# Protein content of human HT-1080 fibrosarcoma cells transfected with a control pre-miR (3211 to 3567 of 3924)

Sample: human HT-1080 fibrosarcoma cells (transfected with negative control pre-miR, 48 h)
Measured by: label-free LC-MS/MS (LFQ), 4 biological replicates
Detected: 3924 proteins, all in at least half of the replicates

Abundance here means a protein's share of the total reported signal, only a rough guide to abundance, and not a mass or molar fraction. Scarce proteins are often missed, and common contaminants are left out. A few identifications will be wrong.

| rank | gene | abundance (ppm) | found in |
| --- | --- | --- | --- |
| 3211 | ANTXR2 | 29 | 4/4 |
| 3212 | TXNDC17 | 29 | 4/4 |
| 3213 | UTRN | 29 | 4/4 |
| 3214 | POGLUT1 | 29 | 4/4 |
| 3215 | CUL5 | 29 | 4/4 |
| 3216 | DDX52 | 29 | 4/4 |
| 3217 | NDC1 | 29 | 4/4 |
| 3218 | APIP | 29 | 4/4 |
| 3219 | DIDO1 | 29 | 4/4 |
| 3220 | ZNF330 | 29 | 4/4 |
| 3221 | SMARCAD1 | 29 | 4/4 |
| 3222 | NUDT3 | 29 | 4/4 |
| 3223 | KLHDC4 | 29 | 3/4 |
| 3224 | AKAP13 | 29 | 4/4 |
| 3225 | ARL2 | 29 | 4/4 |
| 3226 | DAB2 | 29 | 4/4 |
| 3227 | TBCD | 29 | 4/4 |
| 3228 | CFDP1 | 29 | 4/4 |
| 3229 | DHX37 | 29 | 4/4 |
| 3230 | TRRAP | 29 | 4/4 |
| 3231 | HMG20A | 29 | 4/4 |
| 3232 | PPIC | 29 | 4/4 |
| 3233 | WDR74 | 29 | 4/4 |
| 3234 | RANBP9/RANBP10 | 28 | 4/4 |
| 3235 | RRAGA/RRAGB | 28 | 4/4 |
| 3236 | COG5 | 28 | 4/4 |
| 3237 | XPO4 | 28 | 4/4 |
| 3238 | TOR1B | 28 | 4/4 |
| 3239 | BRI3BP | 28 | 4/4 |
| 3240 | NUF2 | 28 | 4/4 |
| 3241 | ITM2B | 28 | 4/4 |
| 3242 | RBM7 | 28 | 4/4 |
| 3243 | GPD1L | 28 | 4/4 |
| 3244 | IRAK1 | 28 | 4/4 |
| 3245 | PEG10 | 28 | 4/4 |
| 3246 | ZNHIT6 | 28 | 4/4 |
| 3247 | NUP35 | 28 | 4/4 |
| 3248 | DOLPP1 | 28 | 4/4 |
| 3249 | MTCH1 | 28 | 4/4 |
| 3250 | XIAP | 28 | 4/4 |
| 3251 | TMEM179B | 28 | 2/4 |
| 3252 | THOC6 | 28 | 4/4 |
| 3253 | ZNF638 | 28 | 4/4 |
| 3254 | ECD | 28 | 4/4 |
| 3255 | GTF3C1 | 28 | 4/4 |
| 3256 | NT5C | 28 | 4/4 |
| 3257 | MFSD10 | 28 | 4/4 |
| 3258 | OCRL | 28 | 4/4 |
| 3259 | RAB11FIP5 | 28 | 4/4 |
| 3260 | INTS13 | 28 | 4/4 |
| 3261 | DCTPP1 | 28 | 4/4 |
| 3262 | CCDC90B | 28 | 4/4 |
| 3263 | NGLY1 | 28 | 4/4 |
| 3264 | USP4 | 28 | 4/4 |
| 3265 | TRAM2 | 28 | 4/4 |
| 3266 | ACBD6 | 28 | 4/4 |
| 3267 | ERCC6L | 28 | 4/4 |
| 3268 | MB21D2 | 28 | 4/4 |
| 3269 | MRPL9 | 28 | 4/4 |
| 3270 | BRD2 | 28 | 4/4 |
| 3271 | LYRM4 | 28 | 4/4 |
| 3272 | PKP1 | 28 | 4/4 |
| 3273 | GINS4 | 28 | 4/4 |
| 3274 | ANKRD44 | 28 | 4/4 |
| 3275 | LRRFIP2 | 28 | 4/4 |
| 3276 | RNF214 | 28 | 4/4 |
| 3277 | RAB8B | 28 | 4/4 |
| 3278 | GCLC | 27 | 4/4 |
| 3279 | XPO6 | 27 | 4/4 |
| 3280 | TAP1 | 27 | 4/4 |
| 3281 | C3orf38 | 27 | 4/4 |
| 3282 | MED15 | 27 | 4/4 |
| 3283 | NRAS | 27 | 4/4 |
| 3284 | QTRT1 | 27 | 4/4 |
| 3285 | HTT | 27 | 4/4 |
| 3286 | ADGRE5 | 27 | 4/4 |
| 3287 | PDPR | 27 | 4/4 |
| 3288 | HEATR3 | 27 | 4/4 |
| 3289 | KIDINS220 | 27 | 4/4 |
| 3290 | ORC5 | 27 | 4/4 |
| 3291 | PRKAB1 | 27 | 4/4 |
| 3292 | USP13 | 27 | 4/4 |
| 3293 | SRGAP1 | 27 | 4/4 |
| 3294 | MMAB | 27 | 4/4 |
| 3295 | SLC35A4 | 27 | 4/4 |
| 3296 | RIOK2 | 27 | 4/4 |
| 3297 | TOR2A | 27 | 4/4 |
| 3298 | TNFAIP8 | 27 | 4/4 |
| 3299 | SLC6A6 | 27 | 4/4 |
| 3300 | NUMB | 27 | 3/4 |
| 3301 | WNK1 | 27 | 4/4 |
| 3302 | MRPL16 | 27 | 4/4 |
| 3303 | ENAH | 27 | 4/4 |
| 3304 | PPP2R3A | 27 | 4/4 |
| 3305 | RABL6 | 27 | 4/4 |
| 3306 | TIMM13 | 27 | 4/4 |
| 3307 | NT5C3A | 27 | 4/4 |
| 3308 | TIA1 | 27 | 4/4 |
| 3309 | PGPEP1 | 27 | 4/4 |
| 3310 | GUK1 | 27 | 4/4 |
| 3311 | MYO5A | 27 | 4/4 |
| 3312 | CRLF3 | 27 | 4/4 |
| 3313 | RINT1 | 27 | 4/4 |
| 3314 | CCNH | 27 | 4/4 |
| 3315 | METTL2B | 27 | 4/4 |
| 3316 | FOSL2 | 27 | 4/4 |
| 3317 | RBM19 | 27 | 4/4 |
| 3318 | GID8 | 27 | 4/4 |
| 3319 | B3GAT3 | 27 | 4/4 |
| 3320 | DOHH | 27 | 4/4 |
| 3321 | SHOC2 | 27 | 4/4 |
| 3322 | APOOL | 27 | 4/4 |
| 3323 | CNPY2 | 27 | 4/4 |
| 3324 | CISD1 | 27 | 4/4 |
| 3325 | NAPG | 27 | 4/4 |
| 3326 | PRCC | 27 | 4/4 |
| 3327 | TACC1 | 27 | 4/4 |
| 3328 | SLC35F6 | 27 | 4/4 |
| 3329 | CDIPT | 27 | 4/4 |
| 3330 | COL4A1 | 27 | 4/4 |
| 3331 | POLA2 | 26 | 4/4 |
| 3332 | PCK2 | 26 | 4/4 |
| 3333 | MTPAP | 26 | 4/4 |
| 3334 | LAMB1 | 26 | 4/4 |
| 3335 | RBM12B | 26 | 4/4 |
| 3336 | NSUN5 | 26 | 4/4 |
| 3337 | WASL | 26 | 4/4 |
| 3338 | NDUFA12 | 26 | 4/4 |
| 3339 | UFSP2 | 26 | 4/4 |
| 3340 | ABHD12 | 26 | 4/4 |
| 3341 | ECM1 | 26 | 3/4 |
| 3342 | KYAT3 | 26 | 4/4 |
| 3343 | RNF14 | 26 | 4/4 |
| 3344 | XRN1 | 26 | 4/4 |
| 3345 | ACTBL2 | 26 | 2/4 |
| 3346 | ARHGAP35 | 26 | 4/4 |
| 3347 | NFXL1 | 26 | 4/4 |
| 3348 | LRWD1 | 26 | 4/4 |
| 3349 | CPT2 | 26 | 4/4 |
| 3350 | DCP1A | 26 | 4/4 |
| 3351 | STX6 | 26 | 4/4 |
| 3352 | ATG4B | 26 | 4/4 |
| 3353 | CWC22 | 26 | 4/4 |
| 3354 | DNAJC11 | 26 | 4/4 |
| 3355 | SCAF8 | 26 | 4/4 |
| 3356 | AK4 | 26 | 4/4 |
| 3357 | RPP40 | 26 | 4/4 |
| 3358 | SLC5A6 | 26 | 4/4 |
| 3359 | ABRAXAS2 | 26 | 4/4 |
| 3360 | GMPPA | 26 | 4/4 |
| 3361 | PANK3/PANK2 | 26 | 4/4 |
| 3362 | ORC3 | 26 | 4/4 |
| 3363 | PACSIN3 | 26 | 4/4 |
| 3364 | GSK3A | 26 | 4/4 |
| 3365 | GSDMD | 26 | 4/4 |
| 3366 | RIPK1 | 26 | 3/4 |
| 3367 | ERC1 | 26 | 4/4 |
| 3368 | PPHLN1 | 26 | 4/4 |
| 3369 | THUMPD3 | 26 | 4/4 |
| 3370 | STX16 | 26 | 4/4 |
| 3371 | NUDT16 | 26 | 4/4 |
| 3372 | COG7 | 26 | 4/4 |
| 3373 | TOLLIP | 26 | 4/4 |
| 3374 | CDK4 | 26 | 4/4 |
| 3375 | C9orf78 | 26 | 4/4 |
| 3376 | NUDT15 | 26 | 4/4 |
| 3377 | COMMD8 | 26 | 4/4 |
| 3378 | ZNHIT2 | 26 | 4/4 |
| 3379 | MRPS14 | 26 | 4/4 |
| 3380 | POLD1 | 26 | 4/4 |
| 3381 | CNOT2 | 26 | 4/4 |
| 3382 | EIPR1 | 26 | 4/4 |
| 3383 | ZC3HC1 | 26 | 4/4 |
| 3384 | YIPF6 | 26 | 4/4 |
| 3385 | UPF2 | 26 | 4/4 |
| 3386 | MARCHF5 | 25 | 3/4 |
| 3387 | MOB2 | 25 | 4/4 |
| 3388 | PHLDA2 | 25 | 4/4 |
| 3389 | PPP1R9B | 25 | 4/4 |
| 3390 | LOXL2 | 25 | 4/4 |
| 3391 | SP3 | 25 | 4/4 |
| 3392 | ZCCHC8 | 25 | 4/4 |
| 3393 | CDCP1 | 25 | 3/4 |
| 3394 | TTC19 | 25 | 4/4 |
| 3395 | POLD2 | 25 | 4/4 |
| 3396 | CT55 | 25 | 4/4 |
| 3397 | PI4K2A | 25 | 4/4 |
| 3398 | ARFGEF2 | 25 | 4/4 |
| 3399 | XRCC1 | 25 | 4/4 |
| 3400 | FER | 25 | 4/4 |
| 3401 | SURF6 | 25 | 4/4 |
| 3402 | GPKOW | 25 | 4/4 |
| 3403 | MT-ND5 | 25 | 4/4 |
| 3404 | NOMO3/NOMO2 | 25 | 3/4 |
| 3405 | CUSTOS | 25 | 4/4 |
| 3406 | ZWILCH | 25 | 4/4 |
| 3407 | DSCC1 | 25 | 4/4 |
| 3408 | ZNF512 | 25 | 4/4 |
| 3409 | RIGI | 25 | 4/4 |
| 3410 | NDUFA5 | 25 | 4/4 |
| 3411 | TMEM245 | 25 | 4/4 |
| 3412 | STAM2 | 25 | 4/4 |
| 3413 | MKRN2 | 25 | 4/4 |
| 3414 | MOSPD2 | 25 | 4/4 |
| 3415 | SNX4 | 25 | 4/4 |
| 3416 | WWP1/ITCH/WWP2 | 25 | 4/4 |
| 3417 | ARK2N | 25 | 4/4 |
| 3418 | LAMTOR2 | 25 | 4/4 |
| 3419 | KNOP1 | 25 | 4/4 |
| 3420 | DHRS4/DHRS4L2 | 25 | 4/4 |
| 3421 | ISG15 | 25 | 4/4 |
| 3422 | CASK | 25 | 4/4 |
| 3423 | MICU2 | 25 | 4/4 |
| 3424 | SLC33A1 | 25 | 4/4 |
| 3425 | CCDC137 | 25 | 4/4 |
| 3426 | HAGH | 25 | 4/4 |
| 3427 | NBEAL2 | 25 | 4/4 |
| 3428 | CDS2 | 25 | 4/4 |
| 3429 | SAMHD1 | 25 | 4/4 |
| 3430 | MARK2 | 25 | 4/4 |
| 3431 | SYNPO | 25 | 4/4 |
| 3432 | TRAPPC4 | 25 | 4/4 |
| 3433 | NDUFA7 | 25 | 4/4 |
| 3434 | STRN4 | 25 | 4/4 |
| 3435 | NELFCD | 25 | 4/4 |
| 3436 | CRYBG1 | 25 | 4/4 |
| 3437 | NCBP3 | 24 | 4/4 |
| 3438 | DOCK4 | 24 | 4/4 |
| 3439 | WDR33 | 24 | 4/4 |
| 3440 | PREPL | 24 | 4/4 |
| 3441 | AURKB | 24 | 4/4 |
| 3442 | PARD3 | 24 | 4/4 |
| 3443 | AGO2/AGO1 | 24 | 4/4 |
| 3444 | PTK2 | 24 | 4/4 |
| 3445 | DNAJB4 | 24 | 4/4 |
| 3446 | NT5DC3 | 24 | 4/4 |
| 3447 | ZNF148 | 24 | 4/4 |
| 3448 | NDC80 | 24 | 4/4 |
| 3449 | FMNL3 | 24 | 4/4 |
| 3450 | TFB1M | 24 | 4/4 |
| 3451 | TERF2IP | 24 | 4/4 |
| 3452 | MGME1 | 24 | 4/4 |
| 3453 | ANKMY2 | 24 | 4/4 |
| 3454 | SRFBP1 | 24 | 4/4 |
| 3455 | RCOR1/RCOR3 | 24 | 4/4 |
| 3456 | THG1L | 24 | 4/4 |
| 3457 | ASH2L | 24 | 4/4 |
| 3458 | CRELD2 | 24 | 4/4 |
| 3459 | ABCB7 | 24 | 4/4 |
| 3460 | CHAF1B | 24 | 4/4 |
| 3461 | PPIE | 24 | 4/4 |
| 3462 | OSGEP | 24 | 4/4 |
| 3463 | HOMER3 | 24 | 4/4 |
| 3464 | CBL | 24 | 4/4 |
| 3465 | ARMC8 | 24 | 4/4 |
| 3466 | PDIA5 | 24 | 4/4 |
| 3467 | APPL1 | 24 | 4/4 |
| 3468 | SBNO1/SBNO2 | 24 | 3/4 |
| 3469 | UQCC1 | 24 | 4/4 |
| 3470 | ARHGAP29 | 24 | 4/4 |
| 3471 | ATL2 | 24 | 4/4 |
| 3472 | BCS1L | 24 | 4/4 |
| 3473 | TMEM65 | 24 | 4/4 |
| 3474 | SUZ12 | 24 | 4/4 |
| 3475 | ELMO2 | 24 | 4/4 |
| 3476 | TRIM22 | 24 | 4/4 |
| 3477 | TMTC3 | 24 | 4/4 |
| 3478 | CLIP2 | 24 | 4/4 |
| 3479 | NEDD4 | 24 | 4/4 |
| 3480 | CDH13 | 24 | 4/4 |
| 3481 | SLC7A1 | 24 | 4/4 |
| 3482 | ZMAT2 | 24 | 4/4 |
| 3483 | POFUT2 | 23 | 4/4 |
| 3484 | UBE2Q1 | 23 | 4/4 |
| 3485 | SLX9 | 23 | 4/4 |
| 3486 | UBIAD1 | 23 | 4/4 |
| 3487 | ODR4 | 23 | 4/4 |
| 3488 | EXOC5 | 23 | 4/4 |
| 3489 | ANKRD28 | 23 | 4/4 |
| 3490 | DMAC1 | 23 | 3/4 |
| 3491 | MOCS2 | 23 | 4/4 |
| 3492 | SRGAP2 | 23 | 4/4 |
| 3493 | CDC16 | 23 | 4/4 |
| 3494 | GPN1 | 23 | 4/4 |
| 3495 | ECT2 | 23 | 4/4 |
| 3496 | STRN | 23 | 4/4 |
| 3497 | CNOT11 | 23 | 4/4 |
| 3498 | TRIP11 | 23 | 4/4 |
| 3499 | EML3 | 23 | 4/4 |
| 3500 | RABEP2 | 23 | 4/4 |
| 3501 | SURF1 | 23 | 4/4 |
| 3502 | CBS | 23 | 4/4 |
| 3503 | ZC3H7A | 23 | 4/4 |
| 3504 | PIGG | 23 | 4/4 |
| 3505 | MAP3K20 | 23 | 4/4 |
| 3506 | MAPRE2 | 23 | 4/4 |
| 3507 | EHBP1L1 | 23 | 4/4 |
| 3508 | FYCO1 | 23 | 4/4 |
| 3509 | OSBPL9 | 23 | 4/4 |
| 3510 | AACS | 23 | 4/4 |
| 3511 | BTAF1 | 23 | 4/4 |
| 3512 | CYRIA | 23 | 4/4 |
| 3513 | MED27 | 23 | 4/4 |
| 3514 | NFKB2 | 23 | 4/4 |
| 3515 | STAU2 | 23 | 4/4 |
| 3516 | LCMT1 | 23 | 4/4 |
| 3517 | NFU1 | 23 | 3/4 |
| 3518 | VTI1B | 23 | 4/4 |
| 3519 | EEFSEC | 23 | 4/4 |
| 3520 | FOCAD | 23 | 4/4 |
| 3521 | TCEAL5/TCEAL3/TCEAL6 | 23 | 4/4 |
| 3522 | VPS51 | 23 | 4/4 |
| 3523 | SLC25A15 | 23 | 4/4 |
| 3524 | ATP6V0A1 | 22 | 4/4 |
| 3525 | TMED3 | 22 | 3/4 |
| 3526 | ANKRD52 | 22 | 4/4 |
| 3527 | HELLS | 22 | 4/4 |
| 3528 | TMX4 | 22 | 4/4 |
| 3529 | MICAL1 | 22 | 4/4 |
| 3530 | DAPK3 | 22 | 4/4 |
| 3531 | TPMT | 22 | 4/4 |
| 3532 | FBXL18 | 22 | 4/4 |
| 3533 | UHRF2 | 22 | 4/4 |
| 3534 | HDDC2 | 22 | 4/4 |
| 3535 | ZFP91 | 22 | 4/4 |
| 3536 | PBXIP1 | 22 | 4/4 |
| 3537 | LEMD3 | 22 | 4/4 |
| 3538 | SPECC1L | 22 | 4/4 |
| 3539 | GTF2E1 | 22 | 4/4 |
| 3540 | SELENOF | 22 | 4/4 |
| 3541 | MRPS15 | 22 | 4/4 |
| 3542 | YTHDC1 | 22 | 4/4 |
| 3543 | TUBGCP4 | 22 | 4/4 |
| 3544 | STAMBP | 22 | 4/4 |
| 3545 | FTH1 | 22 | 4/4 |
| 3546 | PUS1 | 22 | 4/4 |
| 3547 | MRM3 | 22 | 4/4 |
| 3548 | STRIP1/STRIP2 | 22 | 4/4 |
| 3549 | UBR2 | 22 | 4/4 |
| 3550 | POGZ | 22 | 4/4 |
| 3551 | SHPK | 22 | 4/4 |
| 3552 | MSI2 | 21 | 4/4 |
| 3553 | HTRA2 | 21 | 4/4 |
| 3554 | DDX55 | 21 | 4/4 |
| 3555 | TRAPPC5 | 21 | 4/4 |
| 3556 | COG4 | 21 | 4/4 |
| 3557 | CCNK | 21 | 4/4 |
| 3558 | FBXO30 | 21 | 4/4 |
| 3559 | UBXN6 | 21 | 4/4 |
| 3560 | CSNK1G1/CSNK1G2/CSNK1G3 | 21 | 4/4 |
| 3561 | CHM | 21 | 4/4 |
| 3562 | FNTB | 21 | 4/4 |
| 3563 | LLGL1 | 21 | 4/4 |
| 3564 | ARIH2 | 21 | 4/4 |
| 3565 | NFYC | 21 | 4/4 |
| 3566 | ATP5PF | 21 | 4/4 |
| 3567 | PHLDB2 | 21 | 4/4 |